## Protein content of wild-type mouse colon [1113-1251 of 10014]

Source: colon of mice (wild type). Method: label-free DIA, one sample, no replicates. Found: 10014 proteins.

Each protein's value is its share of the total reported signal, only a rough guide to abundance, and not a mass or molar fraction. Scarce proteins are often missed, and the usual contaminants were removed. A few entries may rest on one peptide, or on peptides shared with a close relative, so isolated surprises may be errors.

{"rank": 1113, "gene name": "Asns", "accession": "Q61024", "protein name": "Asparagine synthetase [glutamine-hydrolyzing]", "abundance (ppm)": 160}
{"rank": 1114, "gene name": "St6galnac6", "accession": "Q9JM95", "protein name": "Alpha-N-acetylgalactosaminide alpha-2,6-sialyltransferase 6", "abundance (ppm)": 160}
{"rank": 1115, "gene name": "Nsfl1c", "accession": "Q9CZ44", "protein name": "NSFL1 cofactor p47", "abundance (ppm)": 160}
{"rank": 1116, "gene name": "Prdx4", "accession": "O08807", "protein name": "Peroxiredoxin-4", "abundance (ppm)": 160}
{"rank": 1117, "gene name": "Dync1i2", "accession": "O88487", "protein name": "Cytoplasmic dynein 1 intermediate chain 2", "abundance (ppm)": 160}
{"rank": 1118, "gene name": "Sub1", "accession": "P11031", "protein name": "Activated RNA polymerase II transcriptional coactivator p15", "abundance (ppm)": 160}
{"rank": 1119, "gene name": "Prmt1", "accession": "Q9JIF0", "protein name": "Protein arginine N-methyltransferase 1", "abundance (ppm)": 160}
{"rank": 1120, "gene name": "Dcn", "accession": "P28654", "protein name": "Decorin", "abundance (ppm)": 160}
{"rank": 1121, "gene name": "Hsd17b10", "accession": "O08756", "protein name": "3-hydroxyacyl-CoA dehydrogenase type-2", "abundance (ppm)": 160}
{"rank": 1122, "gene name": "Sorbs2", "accession": "Q3UTJ2", "protein name": "Sorbin and SH3 domain-containing protein 2", "abundance (ppm)": 160}
{"rank": 1123, "gene name": "Cnnm4", "accession": "Q69ZF7", "protein name": "Metal transporter CNNM4", "abundance (ppm)": 160}
{"rank": 1124, "gene name": "Tubb6", "accession": "Q922F4", "protein name": "Tubulin beta-6 chain", "abundance (ppm)": 160}
{"rank": 1125, "gene name": "Cd81", "accession": "P35762", "protein name": "CD81 antigen", "abundance (ppm)": 160}
{"rank": 1126, "gene name": "Ndufa7", "accession": "Q9Z1P6", "protein name": "NADH dehydrogenase [ubiquinone] 1 alpha subcomplex subunit 7", "abundance (ppm)": 160}
{"rank": 1127, "gene name": "Lims1", "accession": "Q99JW4", "protein name": "LIM and senescent cell antigen-like-containing domain protein 1", "abundance (ppm)": 160}
{"rank": 1128, "gene name": "Gsta3", "accession": "P30115", "protein name": "Glutathione S-transferase A3", "abundance (ppm)": 160}
{"rank": 1129, "gene name": "Lamp1", "accession": "P11438", "protein name": "Lysosome-associated membrane glycoprotein 1", "abundance (ppm)": 160}
{"rank": 1130, "gene name": "Fam3b", "accession": "Q9D309", "protein name": "Protein FAM3B", "abundance (ppm)": 160}
{"rank": 1131, "gene name": "Atp5pf", "accession": "P97450", "protein name": "ATP synthase peripheral stalk subunit F6, mitochondrial", "abundance (ppm)": 160}
{"rank": 1132, "gene name": "Ap2m1", "accession": "P84091", "protein name": "AP-2 complex subunit mu", "abundance (ppm)": 150}
{"rank": 1133, "gene name": "Clpp", "accession": "O88696", "protein name": "ATP-dependent Clp protease proteolytic subunit, mitochondrial", "abundance (ppm)": 150}
{"rank": 1134, "gene name": "Acat1", "accession": "Q8QZT1", "protein name": "Acetyl-CoA acetyltransferase, mitochondrial", "abundance (ppm)": 150}
{"rank": 1135, "gene name": "Slc25a13", "accession": "Q9QXX4", "protein name": "Electrogenic aspartate/glutamate antiporter SLC25A13, mitochondrial", "abundance (ppm)": 150}
{"rank": 1136, "gene name": "Txnrd2", "accession": "Q9JLT4", "protein name": "Thioredoxin reductase 2, mitochondrial", "abundance (ppm)": 150}
{"rank": 1137, "gene name": "Srprb", "accession": "P47758", "protein name": "Signal recognition particle receptor subunit beta", "abundance (ppm)": 150}
{"rank": 1138, "gene name": "Bcat2", "accession": "O35855", "protein name": "Branched-chain-amino-acid aminotransferase, mitochondrial", "abundance (ppm)": 150}
{"rank": 1139, "gene name": "Prkar1a", "accession": "Q9DBC7", "protein name": "cAMP-dependent protein kinase type I-alpha regulatory subunit", "abundance (ppm)": 150}
{"rank": 1140, "gene name": "Nudc", "accession": "O35685", "protein name": "Nuclear migration protein nudC", "abundance (ppm)": 150}
{"rank": 1141, "gene name": "Ndrg1", "accession": "Q62433", "protein name": "Protein NDRG1", "abundance (ppm)": 150}
{"rank": 1142, "gene name": "Ctbp2", "accession": "P56546", "protein name": "C-terminal-binding protein 2", "abundance (ppm)": 150}
{"rank": 1143, "gene name": "Vasp", "accession": "P70460", "protein name": "Vasodilator-stimulated phosphoprotein", "abundance (ppm)": 150}
{"rank": 1144, "gene name": "Tomm20", "accession": "Q9DCC8", "protein name": "Mitochondrial import receptor subunit TOM20 homolog", "abundance (ppm)": 150}
{"rank": 1145, "gene name": "Mcm3", "accession": "P25206", "protein name": "DNA replication licensing factor MCM3", "abundance (ppm)": 150}
{"rank": 1146, "gene name": "Qars1", "accession": "Q8BML9", "protein name": "Glutamine--tRNA ligase", "abundance (ppm)": 150}
{"rank": 1147, "gene name": "Ivd", "accession": "Q9JHI5", "protein name": "Isovaleryl-CoA dehydrogenase, mitochondrial", "abundance (ppm)": 150}
{"rank": 1148, "gene name": "Tpp2", "accession": "Q64514", "protein name": "Tripeptidyl-peptidase 2", "abundance (ppm)": 150}
{"rank": 1149, "gene name": "Gdi1", "accession": "P50396", "protein name": "Rab GDP dissociation inhibitor alpha", "abundance (ppm)": 150}
{"rank": 1150, "gene name": "Myh9", "accession": "Q8VDD5", "protein name": "Myosin-9", "abundance (ppm)": 150}
{"rank": 1151, "gene name": "Parvb", "accession": "Q9ES46", "protein name": "Beta-parvin", "abundance (ppm)": 150}
{"rank": 1152, "gene name": "Pfdn2", "accession": "O70591", "protein name": "Prefoldin subunit 2", "abundance (ppm)": 150}
{"rank": 1153, "gene name": "Glrx", "accession": "Q9QUH0", "protein name": "Glutaredoxin-1", "abundance (ppm)": 150}
{"rank": 1154, "gene name": "Dynll2", "accession": "Q9D0M5", "protein name": "Dynein light chain 2, cytoplasmic", "abundance (ppm)": 150}
{"rank": 1155, "gene name": "Psmb10", "accession": "O35955", "protein name": "Proteasome subunit beta type-10", "abundance (ppm)": 150}
{"rank": 1156, "gene name": "Dynlrb1", "accession": "P62627", "protein name": "Dynein light chain roadblock-type 1", "abundance (ppm)": 150}
{"rank": 1157, "gene name": "Septin11", "accession": "Q8C1B7", "protein name": "Septin-11", "abundance (ppm)": 150}
{"rank": 1158, "gene name": "Spc24", "accession": "Q9D083", "protein name": "Kinetochore protein Spc24", "abundance (ppm)": 150}
{"rank": 1159, "gene name": "Blvrb", "accession": "Q923D2", "protein name": "Flavin reductase (NADPH)", "abundance (ppm)": 150}
{"rank": 1160, "gene name": "Ap2s1", "accession": "P62743", "protein name": "AP-2 complex subunit sigma", "abundance (ppm)": 150}
{"rank": 1161, "gene name": "Map2k1", "accession": "P31938", "protein name": "Dual specificity mitogen-activated protein kinase kinase 1", "abundance (ppm)": 150}
{"rank": 1162, "gene name": "Coro7", "accession": "Q9D2V7", "protein name": "Coronin-7", "abundance (ppm)": 150}
{"rank": 1163, "gene name": "Cd2bp2", "accession": "Q9CWK3", "protein name": "CD2 antigen cytoplasmic tail-binding protein 2", "abundance (ppm)": 150}
{"rank": 1164, "gene name": "Sae1", "accession": "Q9R1T2", "protein name": "SUMO-activating enzyme subunit 1", "abundance (ppm)": 150}
{"rank": 1165, "gene name": "Psmb2", "accession": "Q9R1P3", "protein name": "Proteasome subunit beta type-2", "abundance (ppm)": 150}
{"rank": 1166, "gene name": "Uchl3", "accession": "Q9JKB1", "protein name": "Ubiquitin carboxyl-terminal hydrolase isozyme L3", "abundance (ppm)": 150}
{"rank": 1167, "gene name": "Mcts2", "accession": "Q9CQ21", "protein name": "Malignant T-cell-amplified sequence 2", "abundance (ppm)": 150}
{"rank": 1168, "gene name": "G3bp2", "accession": "P97379", "protein name": "Ras GTPase-activating protein-binding protein 2", "abundance (ppm)": 150}
{"rank": 1169, "gene name": "Tgfbi", "accession": "P82198", "protein name": "Transforming growth factor-beta-induced protein ig-h3", "abundance (ppm)": 150}
{"rank": 1170, "gene name": "Krt20", "accession": "Q9D312", "protein name": "Keratin, type I cytoskeletal 20", "abundance (ppm)": 150}
{"rank": 1171, "gene name": "Lsm6", "accession": "P62313", "protein name": "U6 snRNA-associated Sm-like protein LSm6", "abundance (ppm)": 150}
{"rank": 1172, "gene name": "Atp5f1e", "accession": "P56382", "protein name": "ATP synthase F(1) complex subunit epsilon, mitochondrial", "abundance (ppm)": 150}
{"rank": 1173, "gene name": "Blvra", "accession": "Q9CY64", "protein name": "Biliverdin reductase A", "abundance (ppm)": 150}
{"rank": 1174, "gene name": "Numa1", "accession": "E9Q7G0", "protein name": "Nuclear mitotic apparatus protein 1", "abundance (ppm)": 150}
{"rank": 1175, "gene name": "Cldn7", "accession": "Q9Z261", "protein name": "Claudin-7", "abundance (ppm)": 150}
{"rank": 1176, "gene name": "Phpt1", "accession": "Q9DAK9", "protein name": "14 kDa phosphohistidine phosphatase", "abundance (ppm)": 150}
{"rank": 1177, "gene name": "Sypl1", "accession": "O09117", "protein name": "Synaptophysin-like protein 1", "abundance (ppm)": 150}
{"rank": 1178, "gene name": "Gcnt3", "accession": "Q5JCT0", "protein name": "Beta-1,3-galactosyl-O-glycosyl-glycoprotein beta-1,6-N-acetylglucosaminyltransferase 3", "abundance (ppm)": 150}
{"rank": 1179, "gene name": "Hspg2", "accession": "Q05793", "protein name": "Basement membrane-specific heparan sulfate proteoglycan core protein", "abundance (ppm)": 150}
{"rank": 1180, "gene name": "Marcks", "accession": "P26645", "protein name": "Myristoylated alanine-rich C-kinase substrate", "abundance (ppm)": 150}
{"rank": 1181, "gene name": "Plgrkt", "accession": "Q9D3P8", "protein name": "Plasminogen receptor (KT)", "abundance (ppm)": 150}
{"rank": 1182, "gene name": "Dpy30", "accession": "Q99LT0", "protein name": "Protein dpy-30 homolog", "abundance (ppm)": 150}
{"rank": 1183, "gene name": "Rpa3", "accession": "Q9CQ71", "protein name": "Replication protein A 14 kDa subunit", "abundance (ppm)": 150}
{"rank": 1184, "gene name": "Sugt1", "accession": "Q9CX34", "protein name": "Protein SGT1 homolog", "abundance (ppm)": 150}
{"rank": 1185, "gene name": "Mtch2", "accession": "Q791V5", "protein name": "Mitochondrial carrier homolog 2", "abundance (ppm)": 150}
{"rank": 1186, "gene name": "Add3", "accession": "Q9QYB5", "protein name": "Gamma-adducin", "abundance (ppm)": 150}
{"rank": 1187, "gene name": "Dag1", "accession": "Q62165", "protein name": "Dystroglycan 1", "abundance (ppm)": 150}
{"rank": 1188, "gene name": "Actl6a", "accession": "Q9Z2N8", "protein name": "Actin-like protein 6A", "abundance (ppm)": 150}
{"rank": 1189, "gene name": "Ddah1", "accession": "Q9CWS0", "protein name": "N(G),N(G)-dimethylarginine dimethylaminohydrolase 1", "abundance (ppm)": 150}
{"rank": 1190, "gene name": "Snrnp70", "accession": "Q62376", "protein name": "U1 small nuclear ribonucleoprotein 70 kDa", "abundance (ppm)": 150}
{"rank": 1191, "gene name": "Ndufa12", "accession": "Q7TMF3", "protein name": "NADH dehydrogenase [ubiquinone] 1 alpha subcomplex subunit 12", "abundance (ppm)": 150}
{"rank": 1192, "gene name": "Cpox", "accession": "P36552", "protein name": "Oxygen-dependent coproporphyrinogen-III oxidase, mitochondrial", "abundance (ppm)": 150}
{"rank": 1193, "gene name": "Plp2", "accession": "Q9R1Q7", "protein name": "Proteolipid protein 2", "abundance (ppm)": 150}
{"rank": 1194, "gene name": "Erlin2", "accession": "Q8BFZ9", "protein name": "Erlin-2", "abundance (ppm)": 150}
{"rank": 1195, "gene name": "Snx5", "accession": "Q9D8U8", "protein name": "Sorting nexin-5", "abundance (ppm)": 150}
{"rank": 1196, "gene name": "Sf3a1", "accession": "Q8K4Z5", "protein name": "Splicing factor 3A subunit 1", "abundance (ppm)": 150}
{"rank": 1197, "gene name": "Chchd2", "accession": "Q9D1L0", "protein name": "Coiled-coil-helix-coiled-coil-helix domain-containing protein 2", "abundance (ppm)": 150}
{"rank": 1198, "gene name": "Cul3", "accession": "Q9JLV5", "protein name": "Cullin-3", "abundance (ppm)": 140}
{"rank": 1199, "gene name": "Gfm1", "accession": "Q8K0D5", "protein name": "Elongation factor G, mitochondrial", "abundance (ppm)": 140}
{"rank": 1200, "gene name": "Atp2b4", "accession": "Q6Q477", "protein name": "Plasma membrane calcium-transporting ATPase 4", "abundance (ppm)": 140}
{"rank": 1201, "gene name": "Ppp1r14b", "accession": "Q62084", "protein name": "Protein phosphatase 1 regulatory subunit 14B", "abundance (ppm)": 140}
{"rank": 1202, "gene name": "Zyx", "accession": "Q62523", "protein name": "Zyxin", "abundance (ppm)": 140}
{"rank": 1203, "gene name": "Cdc37", "accession": "Q61081", "protein name": "Hsp90 co-chaperone Cdc37", "abundance (ppm)": 140}
{"rank": 1204, "gene name": "Larp1", "accession": "Q6ZQ58", "protein name": "La-related protein 1", "abundance (ppm)": 140}
{"rank": 1205, "gene name": "Ythdf3", "accession": "Q8BYK6", "protein name": "YTH domain-containing family protein 3", "abundance (ppm)": 140}
{"rank": 1206, "gene name": "Kgd4", "accession": "Q9CQX8", "protein name": "Alpha-ketoglutarate dehydrogenase component 4", "abundance (ppm)": 140}
{"rank": 1207, "gene name": "Tnfaip8l3", "accession": "Q3TBL6", "protein name": "Tumor necrosis factor alpha-induced protein 8-like protein 3", "abundance (ppm)": 140}
{"rank": 1208, "gene name": "Add1", "accession": "Q9QYC0", "protein name": "Alpha-adducin", "abundance (ppm)": 140}
{"rank": 1209, "gene name": "Mtdh", "accession": "Q80WJ7", "protein name": "Protein LYRIC", "abundance (ppm)": 140}
{"rank": 1210, "gene name": "Txndc17", "accession": "Q9CQM5", "protein name": "Thioredoxin domain-containing protein 17", "abundance (ppm)": 140}
{"rank": 1211, "gene name": "Slc25a10", "accession": "Q9QZD8", "protein name": "Mitochondrial dicarboxylate carrier", "abundance (ppm)": 140}
{"rank": 1212, "gene name": "Cops6", "accession": "O88545", "protein name": "COP9 signalosome complex subunit 6", "abundance (ppm)": 140}
{"rank": 1213, "gene name": "Ppp1r14a", "accession": "Q91VC7", "protein name": "Protein phosphatase 1 regulatory subunit 14A", "abundance (ppm)": 140}
{"rank": 1214, "gene name": "Xdh", "accession": "Q00519", "protein name": "Xanthine dehydrogenase/oxidase", "abundance (ppm)": 140}
{"rank": 1215, "gene name": "Sf1", "accession": "Q64213", "protein name": "Splicing factor 1", "abundance (ppm)": 140}
{"rank": 1216, "gene name": "Gbp6", "accession": "A0A0G2JDV3", "protein name": "Guanylate-binding protein 6", "abundance (ppm)": 140}
{"rank": 1217, "gene name": "Purb", "accession": "O35295", "protein name": "Transcriptional regulator protein Pur-beta", "abundance (ppm)": 140}
{"rank": 1218, "gene name": "Eif5b", "accession": "Q05D44", "protein name": "Eukaryotic translation initiation factor 5B", "abundance (ppm)": 140}
{"rank": 1219, "gene name": "Cavin3", "accession": "Q91VJ2", "protein name": "Caveolae-associated protein 3", "abundance (ppm)": 140}
{"rank": 1220, "gene name": "Ppp1r2", "accession": "Q9DCL8", "protein name": "Protein phosphatase inhibitor 2", "abundance (ppm)": 140}
{"rank": 1221, "gene name": "Cfi", "accession": "Q61129", "protein name": "Complement factor I", "abundance (ppm)": 140}
{"rank": 1222, "gene name": "Ergic1", "accession": "Q9DC16", "protein name": "Endoplasmic reticulum-Golgi intermediate compartment protein 1", "abundance (ppm)": 140}
{"rank": 1223, "gene name": "Actr1a", "accession": "P61164", "protein name": "Alpha-centractin", "abundance (ppm)": 140}
{"rank": 1224, "gene name": "Tns1", "accession": "E9Q0S6", "protein name": "Tensin-1", "abundance (ppm)": 140}
{"rank": 1225, "gene name": "Ruvbl1", "accession": "P60122", "protein name": "RuvB-like 1", "abundance (ppm)": 140}
{"rank": 1226, "gene name": "Poldip2", "accession": "Q91VA6", "protein name": "Polymerase delta-interacting protein 2", "abundance (ppm)": 140}
{"rank": 1227, "gene name": "Atad3a", "accession": "Q925I1", "protein name": "ATPase family AAA domain-containing protein 3A", "abundance (ppm)": 140}
{"rank": 1228, "gene name": "Scfd1", "accession": "Q8BRF7", "protein name": "Sec1 family domain-containing protein 1", "abundance (ppm)": 140}
{"rank": 1229, "gene name": "Ppp1r7", "accession": "Q3UM45", "protein name": "Protein phosphatase 1 regulatory subunit 7", "abundance (ppm)": 140}
{"rank": 1230, "gene name": "Lonp1", "accession": "Q8CGK3", "protein name": "Lon protease homolog, mitochondrial", "abundance (ppm)": 140}
{"rank": 1231, "gene name": "Hsd17b13", "accession": "Q8VCR2", "protein name": "17-beta-hydroxysteroid dehydrogenase 13", "abundance (ppm)": 140}
{"rank": 1232, "gene name": "Wasf2", "accession": "Q8BH43", "protein name": "Actin-binding protein WASF2", "abundance (ppm)": 140}
{"rank": 1233, "gene name": "Gss", "accession": "P51855", "protein name": "Glutathione synthetase", "abundance (ppm)": 140}
{"rank": 1234, "gene name": "Cd2ap", "accession": "Q9JLQ0", "protein name": "CD2-associated protein", "abundance (ppm)": 140}
{"rank": 1235, "gene name": "Sec23a", "accession": "Q01405", "protein name": "Protein transport protein Sec23A", "abundance (ppm)": 140}
{"rank": 1236, "gene name": "Cpt2", "accession": "P52825", "protein name": "Carnitine O-palmitoyltransferase 2, mitochondrial", "abundance (ppm)": 140}
{"rank": 1237, "gene name": "Nsf", "accession": "P46460", "protein name": "Vesicle-fusing ATPase", "abundance (ppm)": 140}
{"rank": 1238, "gene name": "Ino80c", "accession": "Q8BHA0", "protein name": "INO80 complex subunit C", "abundance (ppm)": 140}
{"rank": 1239, "gene name": "Map1lc3b", "accession": "Q9CQV6", "protein name": "Microtubule-associated protein 1 light chain 3 beta", "abundance (ppm)": 140}
{"rank": 1240, "gene name": "Rhog", "accession": "P84096", "protein name": "Rho-related GTP-binding protein RhoG", "abundance (ppm)": 140}
{"rank": 1241, "gene name": "Pitpna", "accession": "P53810", "protein name": "Phosphatidylinositol transfer protein alpha isoform", "abundance (ppm)": 140}
{"rank": 1242, "gene name": "Faf2", "accession": "Q3TDN2", "protein name": "FAS-associated factor 2", "abundance (ppm)": 140}
{"rank": 1243, "gene name": "Serpinb6", "accession": "Q60854", "protein name": "Serpin B6", "abundance (ppm)": 140}
{"rank": 1244, "gene name": "Cdc26", "accession": "Q99JP4", "protein name": "Anaphase-promoting complex subunit CDC26", "abundance (ppm)": 140}
{"rank": 1245, "gene name": "Pdcd10", "accession": "Q8VE70", "protein name": "Programmed cell death protein 10", "abundance (ppm)": 140}
{"rank": 1246, "gene name": "Rheb", "accession": "Q921J2", "protein name": "GTP-binding protein Rheb", "abundance (ppm)": 140}
{"rank": 1247, "gene name": "Ssr4", "accession": "Q62186", "protein name": "Translocon-associated protein subunit delta", "abundance (ppm)": 140}
{"rank": 1248, "gene name": "Cd47", "accession": "Q61735", "protein name": "Leukocyte surface antigen CD47", "abundance (ppm)": 140}
{"rank": 1249, "gene name": "Dusp3", "accession": "Q9D7X3", "protein name": "Dual specificity protein phosphatase 3", "abundance (ppm)": 140}
{"rank": 1250, "gene name": "Coa3", "accession": "Q9D2R6", "protein name": "Cytochrome c oxidase assembly factor 3 homolog, mitochondrial", "abundance (ppm)": 140}
{"rank": 1251, "gene name": "Uqcrc2", "accession": "Q9DB77", "protein name": "Cytochrome b-c1 complex subunit 2, mitochondrial", "abundance (ppm)": 140}